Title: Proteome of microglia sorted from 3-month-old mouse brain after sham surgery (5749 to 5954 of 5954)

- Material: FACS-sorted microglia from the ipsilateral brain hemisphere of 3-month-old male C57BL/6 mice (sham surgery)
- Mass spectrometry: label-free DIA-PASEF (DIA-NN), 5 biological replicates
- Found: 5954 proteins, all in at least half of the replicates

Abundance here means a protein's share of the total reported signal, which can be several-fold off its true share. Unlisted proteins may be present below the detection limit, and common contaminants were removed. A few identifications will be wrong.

5749. Lig1 DNA ligase 1 | 6.7 ppm, found in 3 of 5
5750. Cep164 Centrosomal protein of 164 kDa | 6.7 ppm, found in 3 of 5
5751. Gan Gigaxonin | 6.6 ppm, found in 4 of 5
5752. Hectd3 E3 ubiquitin-protein ligase HECTD3 | 6.6 ppm, found in 3 of 5
5753. Patl1 Protein PAT1 homolog 1 | 6.6 ppm, found in 3 of 5
5754. Tasor2 Protein TASOR 2 | 6.6 ppm, found in 4 of 5
5755. Zfp444 Zinc finger protein 444 | 6.6 ppm, found in 3 of 5
5756. Atp2b3 Calcium-transporting ATPase | 6.6 ppm, found in 4 of 5
5757. Galnt3 Polypeptide N-acetylgalactosaminyltransferase 3 | 6.6 ppm, found in 3 of 5
5758. Phf12 PHD finger protein 12 | 6.6 ppm, found in 3 of 5
5759. Grem2 Gremlin-2 | 6.6 ppm, found in 3 of 5
5760. Furin Furin | 6.6 ppm, found in 3 of 5
5761. Trim8 E3 ubiquitin-protein ligase TRIM8 | 6.6 ppm, found in 3 of 5
5762. Sdf2 Stromal cell-derived factor 2 | 6.6 ppm, found in 3 of 5
5763. Dhx34 Probable ATP-dependent RNA helicase DHX34 | 6.5 ppm, found in 4 of 5
5764. Rbm12b1 RNA-binding protein 12B-A | 6.5 ppm, found in 3 of 5
5765. Sh3bgrl2 SH3 domain-binding glutamic acid-rich-like protein 2 | 6.5 ppm, found in 3 of 5
5766. Bcl2l11 Bcl-2-like protein 11 | 6.5 ppm, found in 3 of 5
5767. Mrpl16 Large ribosomal subunit protein uL16m | 6.5 ppm, found in 3 of 5
5768. Yif1b Protein YIF1B | 6.5 ppm, found in 3 of 5
5769. Carmil1 F-actin-uncapping protein LRRC16A | 6.5 ppm, found in 4 of 5
5770. Nlrp3 NACHT, LRR and PYD domains-containing protein 3 | 6.5 ppm, found in 4 of 5
5771. Col1a2 Collagen alpha-2(I) chain | 6.5 ppm, found in 3 of 5
5772. Srr Serine racemase | 6.4 ppm, found in 3 of 5
5773. Nmt2 Glycylpeptide N-tetradecanoyltransferase 2 | 6.4 ppm, found in 3 of 5
5774. Anapc16 Anaphase-promoting complex subunit 16 | 6.4 ppm, found in 3 of 5
5775. Myo7a Unconventional myosin-VIIa | 6.4 ppm, found in 3 of 5
5776. Lpin1 Phosphatidate phosphatase LPIN1 | 6.3 ppm, found in 3 of 5
5777. Plpp3 Phospholipid phosphatase 3 | 6.3 ppm, found in 4 of 5
5778. Pgap1 GPI inositol-deacylase | 6.3 ppm, found in 3 of 5
5779. Mroh1 Maestro heat-like repeat-containing protein family member 1 | 6.3 ppm, found in 3 of 5
5780. Sh3bp2 SH3 domain-binding protein 2 | 6.3 ppm, found in 3 of 5
5781. Stk17b Serine/threonine-protein kinase 17B | 6.3 ppm, found in 4 of 5
5782. Kiaa1328 Protein hinderin | 6.2 ppm, found in 3 of 5
5783. Tln2 Talin-2 | 6.2 ppm, found in 3 of 5
5784. Pcp4l1 Purkinje cell protein 4-like protein 1 | 6.2 ppm, found in 3 of 5
5785. Notch1 Neurogenic locus notch homolog protein 1 | 6.2 ppm, found in 3 of 5
5786. Serpinb1c Leukocyte elastase inhibitor C | 6.2 ppm, found in 3 of 5
5787. Dcun1d4 DCN1-like protein 4 | 6.1 ppm, found in 3 of 5
5788. Macir Macrophage immunometabolism regulator | 6.1 ppm, found in 3 of 5
5789. Aars2 Alanine--tRNA ligase, mitochondrial | 6.1 ppm, found in 3 of 5
5790. Hcfc2 Host cell factor 2 | 6.1 ppm, found in 4 of 5
5791. Cyp4v2 Cytochrome P450 4V2 | 6.1 ppm, found in 4 of 5
5792. Maged1 Melanoma-associated antigen D1 | 6.1 ppm, found in 3 of 5
5793. Ankrd26 Ankyrin repeat domain-containing protein 26 | 6.1 ppm, found in 4 of 5
5794. Srpk1 SRSF protein kinase 1 | 6.1 ppm
5795. Zfc3h1 Zinc finger, C3H1-type containing | 6.1 ppm, found in 3 of 5
5796. Grm1 Metabotropic glutamate receptor 1 | 6.1 ppm, found in 3 of 5
5797. Tnip2 TNFAIP3-interacting protein 2 | 6 ppm, found in 3 of 5
5798. Mbip MAP3K12-binding inhibitory protein 1 | 6 ppm, found in 3 of 5
5799. Erc1 ELKS/Rab6-interacting/CAST family member 1 | 6 ppm, found in 3 of 5
5800. Mxi1 Max-interacting protein 1 | 6 ppm, found in 3 of 5
5801. Pdlim7 PDZ and LIM domain protein 7 | 6 ppm, found in 3 of 5
5802. Fkbpl FK506-binding protein-like | 5.9 ppm, found in 4 of 5
5803. Atpaf2 ATP synthase mitochondrial F1 complex assembly factor 2 | 5.9 ppm, found in 4 of 5
5804. Pan2 PAN2-PAN3 deadenylation complex catalytic subunit Pan2 | 5.9 ppm, found in 4 of 5
5805. Kifc3 Kinesin-like protein KIFC3 | 5.9 ppm, found in 3 of 5
5806. Iqsec1 IQ motif and SEC7 domain-containing protein 1 | 5.9 ppm, found in 3 of 5
5807. Patz1 POZ (BTB) and AT hook-containing zinc finger 1 | 5.9 ppm, found in 3 of 5
5808. Deptor DEP domain-containing mTOR-interacting protein | 5.9 ppm, found in 3 of 5
5809. Lhpp Phospholysine phosphohistidine inorganic pyrophosphate phosphatase | 5.8 ppm, found in 3 of 5
5810. Pnp2 Purine nucleoside phosphorylase | 5.8 ppm, found in 3 of 5
5811. Mrpl47 Large ribosomal subunit protein uL29m | 5.8 ppm, found in 3 of 5
5812. Tmem219 Insulin-like growth factor-binding protein 3 receptor | 5.8 ppm, found in 3 of 5
5813. Aspa Aspartoacylase | 5.8 ppm, found in 3 of 5
5814. Chst12 Carbohydrate sulfotransferase 12 | 5.8 ppm, found in 4 of 5
5815. Pomp Proteasome maturation protein | 5.8 ppm, found in 4 of 5
5816. Myadm Myeloid-associated differentiation marker | 5.8 ppm, found in 4 of 5
5817. Gale UDP-glucose 4-epimerase | 5.8 ppm, found in 3 of 5
5818. Gnl3l Guanine nucleotide-binding protein-like 3-like protein | 5.7 ppm, found in 3 of 5
5819. 1600014C10Rik RIKEN cDNA 1600014C10 gene | 5.7 ppm, found in 3 of 5
5820. Atrn Attractin | 5.7 ppm, found in 4 of 5
5821. Abi2 Abl interactor 2 | 5.7 ppm, found in 3 of 5
5822. Abl2 Tyrosine-protein kinase ABL2 | 5.7 ppm, found in 4 of 5
5823. Kctd18 Potassium channel tetramerisation domain containing 18 | 5.7 ppm, found in 3 of 5
5824. Sphk2 Sphingosine kinase 2 | 5.7 ppm, found in 4 of 5
5825. Mvk Mevalonate kinase | 5.7 ppm, found in 4 of 5
5826. Tgif1 Homeobox protein TGIF1 | 5.7 ppm, found in 3 of 5
5827. Myof Myoferlin | 5.6 ppm, found in 3 of 5
5828. Ptprm Receptor-type tyrosine-protein phosphatase mu | 5.6 ppm, found in 3 of 5
5829. Rdh13 Retinol dehydrogenase 13 | 5.6 ppm, found in 4 of 5
5830. Ppat Amidophosphoribosyltransferase | 5.6 ppm, found in 3 of 5
5831. Apba1 Amyloid-beta A4 precursor protein-binding family A member 1 | 5.6 ppm, found in 3 of 5
5832. Trappc14 Trafficking protein particle complex subunit 14 | 5.6 ppm, found in 4 of 5
5833. Slamf6 SLAM family member 6 | 5.6 ppm, found in 3 of 5
5834. Ino80b INO80 complex subunit B | 5.6 ppm, found in 3 of 5
5835. Dnajc15 DnaJ homolog subfamily C member 15 | 5.6 ppm, found in 3 of 5
5836. Stat2 Signal transducer and activator of transcription 2 | 5.5 ppm, found in 4 of 5
5837. Xpo5 Exportin-5 | 5.5 ppm, found in 3 of 5
5838. Cir1 Corepressor interacting with RBPJ 1 | 5.5 ppm, found in 3 of 5
5839. Nudt7 Peroxisomal coenzyme A diphosphatase NUDT7 | 5.5 ppm, found in 3 of 5
5840. Dsg3 Desmoglein-3 | 5.5 ppm, found in 3 of 5
5841. Erich1 Glutamate rich 1 | 5.5 ppm, found in 3 of 5
5842. Dcp1b mRNA-decapping enzyme 1B | 5.5 ppm, found in 3 of 5
5843. B4gat1 Beta-1,4-glucuronyltransferase 1 | 5.5 ppm, found in 3 of 5
5844. Znf513 Zinc finger protein 513 | 5.5 ppm, found in 3 of 5
5845. Ss18l1 Calcium-responsive transactivator | 5.4 ppm, found in 3 of 5
5846. Pex13 Peroxisomal membrane protein PEX13 | 5.4 ppm, found in 3 of 5
5847. Pcbp3 Poly(rC)-binding protein 3 | 5.4 ppm, found in 3 of 5
5848. Ckm Creatine kinase M-type | 5.4 ppm, found in 3 of 5
5849. Wrap53 Telomerase Cajal body protein 1 | 5.3 ppm, found in 3 of 5
5850. Nsa2 Ribosome biogenesis protein NSA2 homolog | 5.3 ppm, found in 3 of 5
5851. Cox16 Cytochrome c oxidase assembly protein COX16 homolog, mitochondrial | 5.3 ppm, found in 4 of 5
5852. Phyh Phytanoyl-CoA dioxygenase, peroxisomal | 5.3 ppm, found in 3 of 5
5853. Tsc22d2 TSC22 domain family protein 2 | 5.2 ppm, found in 3 of 5
5854. Snrk SNF-related serine/threonine-protein kinase | 5.2 ppm, found in 3 of 5
5855. Lysmd1 LysM and putative peptidoglycan-binding domain-containing protein 1 | 5.2 ppm, found in 4 of 5
5856. Glrx2 Glutaredoxin-2, mitochondrial | 5.2 ppm, found in 3 of 5
5857. Arl6 ADP-ribosylation factor-like protein 6 | 5.2 ppm, found in 4 of 5
5858. Elac1 Zinc phosphodiesterase ELAC protein 1 | 5.2 ppm, found in 3 of 5
5859. Utp18 U3 small nucleolar RNA-associated protein 18 homolog | 5.2 ppm, found in 3 of 5
5860. Guf1 Translation factor Guf1, mitochondrial | 5.2 ppm, found in 3 of 5
5861. Orc2 Origin recognition complex subunit 2 | 5.1 ppm, found in 3 of 5
5862. Etnk1 Ethanolamine kinase 1 | 5.1 ppm, found in 3 of 5
5863. Mrpl30 Large ribosomal subunit protein uL30m | 5.1 ppm, found in 3 of 5
5864. Dhrs3 Short-chain dehydrogenase/reductase 3 | 5.1 ppm, found in 3 of 5
5865. Nadk NAD kinase | 5.1 ppm, found in 3 of 5
5866. Zfp748 Zinc finger protein 748 | 5 ppm, found in 3 of 5
5867. Atg2b Autophagy-related protein 2 homolog B | 5 ppm, found in 3 of 5
5868. Pank4 4'-phosphopantetheine phosphatase | 5 ppm, found in 3 of 5
5869. Supt3 SPT3, SAGA and STAGA complex component | 5 ppm, found in 3 of 5
5870. Wdr41 WD repeat-containing protein 41 | 5 ppm, found in 3 of 5
5871. Skic2 Superkiller complex protein 2 | 5 ppm, found in 4 of 5
5872. Naa20 N-alpha-acetyltransferase 20 | 5 ppm, found in 3 of 5
5873. Zfand3 AN1-type zinc finger protein 3 | 5 ppm, found in 3 of 5
5874. Akt2 RAC-beta serine/threonine-protein kinase | 5 ppm, found in 3 of 5
5875. Tubgcp4 Gamma-tubulin complex component 4 | 4.9 ppm, found in 3 of 5
5876. Edem2 ER degradation-enhancing alpha-mannosidase-like protein 2 | 4.9 ppm, found in 3 of 5
5877. Igkv12-41 Immunoglobulin kappa chain variable 12-41 | 4.9 ppm, found in 3 of 5
5878. St6gal1 Beta-galactoside alpha-2,6-sialyltransferase 1 | 4.8 ppm, found in 3 of 5
5879. Ptprs Receptor-type tyrosine-protein phosphatase S | 4.8 ppm, found in 4 of 5
5880. Cyp4f13 Cytochrome P450 CYP4F13 | 4.8 ppm, found in 3 of 5
5881. Prdm10 PR domain zinc finger protein 10 | 4.8 ppm, found in 3 of 5
5882. Cpne4 Copine-4 | 4.7 ppm, found in 3 of 5
5883. Cd22 B-cell receptor CD22 | 4.7 ppm, found in 3 of 5
5884. Cdc37l1 Hsp90 co-chaperone Cdc37-like 1 | 4.7 ppm, found in 3 of 5
5885. Psmg3 Proteasome assembly chaperone 3 | 4.7 ppm, found in 3 of 5
5886. Uevld Ubiquitin-conjugating enzyme E2 variant 3 | 4.7 ppm
5887. Thap4 Peroxynitrite isomerase THAP4 | 4.6 ppm, found in 3 of 5
5888. Zbtb17 Zinc finger and BTB domain-containing protein 17 | 4.6 ppm, found in 3 of 5
5889. Dennd1c DENN domain-containing protein 1C | 4.5 ppm, found in 3 of 5
5890. Chd6 Chromodomain-helicase-DNA-binding protein 6 | 4.5 ppm, found in 3 of 5
5891. 2310022A10Rik Uncharacterized protein C19orf47 homolog | 4.5 ppm, found in 3 of 5
5892. Slc23a2 Solute carrier family 23 member 2 | 4.5 ppm, found in 4 of 5
5893. Ggt1 Glutathione hydrolase 1 proenzyme | 4.4 ppm, found in 3 of 5
5894. Abt1 Activator of basal transcription 1 | 4.4 ppm, found in 3 of 5
5895. Dop1b Protein DOP1B | 4.4 ppm, found in 4 of 5
5896. Chchd1 Small ribosomal subunit protein mS37 | 4.4 ppm, found in 3 of 5
5897. Nova2 RNA-binding protein Nova-2 | 4.4 ppm, found in 3 of 5
5898. Shmt1 Serine hydroxymethyltransferase, cytosolic | 4.3 ppm, found in 3 of 5
5899. Taok2 Serine/threonine-protein kinase TAO2 | 4.3 ppm, found in 3 of 5
5900. Elp4 Elongator complex protein 4 | 4.3 ppm, found in 3 of 5
5901. Dop1a Protein DOP1A | 4.3 ppm, found in 3 of 5
5902. Yae1d1 Yae1 domain containing 1 | 4.2 ppm, found in 3 of 5
5903. Znf574 Zinc finger protein 574 | 4.2 ppm, found in 3 of 5
5904. Hsd11b1 11-beta-hydroxysteroid dehydrogenase 1 | 4.1 ppm, found in 3 of 5
5905. Rcan1 Calcipressin-1 | 4.1 ppm, found in 3 of 5
5906. Kank3 KN motif and ankyrin repeat domain-containing protein 3 | 4.1 ppm, found in 3 of 5
5907. Phf20 PHD finger protein 20 | 4.1 ppm, found in 3 of 5
5908. Wwp2 NEDD4-like E3 ubiquitin-protein ligase WWP2 | 4 ppm, found in 3 of 5
5909. Paxx Protein PAXX | 4 ppm, found in 3 of 5
5910. Cbx6 Chromobox protein homolog 6 | 4 ppm, found in 3 of 5
5911. Sdccag8 Serologically defined colon cancer antigen 8 homolog | 4 ppm, found in 3 of 5
5912. Pyroxd2 Pyridine nucleotide-disulfide oxidoreductase domain-containing protein 2 | 4 ppm, found in 3 of 5
5913. Exoc6 Exocyst complex component 6 | 4 ppm, found in 3 of 5
5914. Aida Axin interactor, dorsalization-associated protein | 4 ppm, found in 3 of 5
5915. Sorcs2 VPS10 domain-containing receptor SorCS2 | 3.9 ppm, found in 3 of 5
5916. Arrdc1 Arrestin domain-containing protein 1 | 3.8 ppm, found in 3 of 5
5917. Ogfod3 2-oxoglutarate and iron-dependent oxygenase domain-containing protein 3 | 3.8 ppm, found in 3 of 5
5918. Atl1 Atlastin-1 | 3.8 ppm, found in 3 of 5
5919. Abca2 ATP-binding cassette sub-family A member 2 | 3.8 ppm, found in 3 of 5
5920. Phyhip Phytanoyl-CoA hydroxylase-interacting protein | 3.8 ppm, found in 3 of 5
5921. Sh2b1 SH2B adapter protein 1 | 3.8 ppm, found in 4 of 5
5922. Slco1a6 Solute carrier organic anion transporter family member 1A6 | 3.7 ppm, found in 3 of 5
5923. Rfxank DNA-binding protein RFXANK | 3.6 ppm, found in 3 of 5
5924. Lonp2 Lon protease homolog 2, peroxisomal | 3.6 ppm, found in 3 of 5
5925. Maml1 Mastermind-like protein 1 | 3.5 ppm, found in 3 of 5
5926. Impact Protein IMPACT | 3.5 ppm, found in 3 of 5
5927. Plekhm2 Pleckstrin homology domain-containing family M member 2 | 3.4 ppm, found in 3 of 5
5928. Gemin6 Gem-associated protein 6 | 3.4 ppm, found in 3 of 5
5929. Q9D9H8 Mitochondrial protein C2orf69 homolog | 3.3 ppm, found in 4 of 5
5930. Pign GPI ethanolamine phosphate transferase 1 | 3.3 ppm, found in 3 of 5
5931. Syngap1 Ras/Rap GTPase-activating protein SynGAP | 3.2 ppm, found in 3 of 5
5932. Kif21b Kinesin-like protein KIF21B | 3.2 ppm, found in 3 of 5
5933. Tdp1 Tyrosyl-DNA phosphodiesterase 1 | 3.2 ppm, found in 3 of 5
5934. Fggy FGGY carbohydrate kinase domain-containing protein | 3.2 ppm, found in 3 of 5
5935. Dusp23 Dual specificity protein phosphatase 23 | 3.1 ppm, found in 3 of 5
5936. Mto1 5-taurinomethyluridine-[tRNA] synthase subunit MTO1, mitochondrial | 3.1 ppm, found in 3 of 5
5937. Siglec12 Sialic acid-binding Ig-like lectin 12 | 3.1 ppm, found in 3 of 5
5938. Atp13a2 Polyamine-transporting ATPase 13A2 | 3.1 ppm, found in 3 of 5
5939. Eya3 Protein phosphatase EYA3 | 3 ppm, found in 3 of 5
5940. Rubcnl Protein associated with UVRAG as autophagy enhancer | 3 ppm, found in 3 of 5
5941. Zfp839 Zinc finger protein 839 | 3 ppm, found in 3 of 5
5942. Tnrc6c Trinucleotide repeat-containing gene 6C protein | 2.8 ppm, found in 3 of 5
5943. Adck1 AarF domain-containing protein kinase 1 | 2.7 ppm, found in 3 of 5
5944. Carnmt1 Carnosine N-methyltransferase | 2.7 ppm, found in 3 of 5
5945. Mtrf1l Peptide chain release factor 1-like, mitochondrial | 2.7 ppm, found in 3 of 5
5946. Zc3h6 Zinc finger CCCH domain-containing protein 6 | 2.4 ppm, found in 3 of 5
5947. Apobec2 C->U-editing enzyme APOBEC-2 | 2.3 ppm, found in 3 of 5
5948. Tent5a Terminal nucleotidyltransferase 5A | 2.3 ppm, found in 3 of 5
5949. Cpeb4 Cytoplasmic polyadenylation element-binding protein 4 | 2.1 ppm, found in 3 of 5
5950. Med26 Mediator of RNA polymerase II transcription subunit 26 | 2.1 ppm, found in 4 of 5
5951. Mttp Microsomal triglyceride transfer protein large subunit | 2 ppm, found in 3 of 5
5952. Nrif1 Neurotrophin receptor-interacting factor 1 | 1.9 ppm, found in 3 of 5
5953. Esrra Steroid hormone receptor ERR1 | 1.7 ppm, found in 3 of 5
5954. Msto1 Protein misato homolog 1 | 1.4 ppm, found in 3 of 5